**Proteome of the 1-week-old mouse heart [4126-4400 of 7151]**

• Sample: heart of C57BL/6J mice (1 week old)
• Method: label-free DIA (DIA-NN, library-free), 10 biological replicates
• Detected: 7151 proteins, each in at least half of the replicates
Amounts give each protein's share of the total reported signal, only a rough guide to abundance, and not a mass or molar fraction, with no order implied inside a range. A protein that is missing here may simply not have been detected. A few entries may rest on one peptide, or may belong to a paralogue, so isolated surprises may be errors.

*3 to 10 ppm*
• 4930544G11Rik
• Abcd1
• Abcg2
• Abhd12
• Abr
• Agpat2
• Alas1
• Alg2
• Alox12
• Ankmy2
• Ankrd13a
• Ano6
• Ap3s2
• Apoc2
• App
• Arl2bp
• Armcx3
• Atg7
• Atp1a4
• Atp2b3
• Baz2a
• Bcas3
• Btnl9
• Cab39l
• Cacnb2
• Calcoco1
• Casp8
• Ccdc12
• Ccdc167
• Ccdc50
• Ccdc93
• Cd200
• Cd248
• Cdc40
• Cdk9
• Cep170b
• Clec3b
• Cnot10
• COA4
• Commd4
• Cops7b
• Cryzl1
• Cstdc4
• Ctc1
• Cybc1
• Cyp2a5
• Cyp2d26
• Dab2
• Dab2ip
• Dars2
• Ddo
• Dera
• Dffa
• Dgat1
• Dhrs13
• Dmac1
• Dnajb2
• Dnajc24
• Dnlz
• Dpf2
• Eef1akmt1
• Eefsec
• Eif2b1
• Eif2s3y
• Enpp4
• Entpd5
• Ergic2
• Exoc1
• Exoc3
• Fam20b
• Fam234a
• Fastkd2
• Fgl2
• Fhod1
• Fn3krp
• Fnbp1
• Fnbp1l
• Fry
• Fsd2
• Ggct
• Gigyf2
• Gne
• Gpat3
• Gpkow
• Gpr158
• Gripap1
• Hdhd3
• Hexim1
• Hikeshi
• Hmox1
• Isy1
• Itga8
• Jcad
• Kcnj11
• Kdelr1
• Kif22
• Krt79
• Lage3
• Lgalsl
• Lig1
• Lig3
• Lnx1
• Lrrc1
• Lrrc20
• Lrrc8c
• Ltn1
• Maea
• Maged1
• Mapk6
• Mcl1
• Mcmbp
• Mef2d
• Miga2
• Mlf2
• Mmp2
• Mndal
• Mrm1
• Msh2
• Mtmr6
• Mtpap
• Myo3b
• Nacc2
• Ncald
• Ncapg
• Ncbp3
• Nde1
• Ndrg3
• Ndufaf8
• Nelfa
• Nfyc
• Nop2
• Npl
• Nras
• Nrf1
• Ntan1
• Nubp1
• Nup88
• P3h3
• P3h4
• Pafah2
• Papola
• Pcbp4
• Pcyox1l
• Pdcl
• Pex39
• Pip4k2b
• Pip4p1
• Pitpnc1
• Pkia
• Plcb3
• Plcb4
• Plekha5
• Plekha7
• Plscr1
• Pml
• Poldip3
• Polr1c
• Polr2d
• Ppp1r11
• Ppp2r2d
• Ppp4r2
• Prkab2
• Prkd2
• Prp4k
• Psmb8
• Ptgs1
• Ptpn2
• Pus1
• Q9D7E4 UPF0449 protein C19orf25 homolog
• Rab13
• Rab24
• Raf1
• Ranbp10
• Ranbp9
• Rbm5
• Relch
• Renbp
• Reps1
• Rfc3
• Rfc5
• Rimoc1
• Rmnd1
• Rnase4
• Rnf2
• Rpe
• Rpl3l
• Rps6ka4
• Rps6ka5
• Rptor
• Samd4a
• Saraf
• Scly
• Scn2a
• Scyl1
• Sdf2
• Sdhaf1
• Serpinf1
• Serping1
• Sestd1
• Sgce
• Sh3pxd2b
• Shc1
• Sil1
• Sirt3
• Skic2
• Slc25a1
• Slc25a40
• Slc30a1
• Slc35f6
• Slc44a1
• Slc4a2
• Smad4
• Smndc1
• Smpd4
• Snapin
• Spart
• Spast
• Srp19
• Stam
• Stat6
• Stau1
• Stk3
• Stk38
• Stx5
• Sult1a1
• Swi5
• Sympk
• Syvn1
• Taok3
• Tarbp1
• Tdrd3
• Tfcp2
• Thumpd3
• Timmdc1
• Tle5
• Tmem177
• Tmem230
• Tmtc3
• Tor1b
• Tpk1
• Trappc1
• Trappc11
• Tsc22d2
• Tspan15
• Tspan31
• Tssc4
• Tubb4a
• Txndc9
• Uap1
• Ubl7
• Ubp1
• Ubr1
• Ubxn6
• Usp19
• Usp3
• Utf1
• Vac14
• Vcpip1
• Vezf1
• Vps26c
• Vps37b
• Vrk3
• Vtn
• Vwf
• Wdr13
• Wipi2
• Xab2
• Xrcc1
• Xrcc6
• Zbtb8os
• Zc3hav1
• Zdhhc5
• Zfpl1
• Zmiz1
• Zw10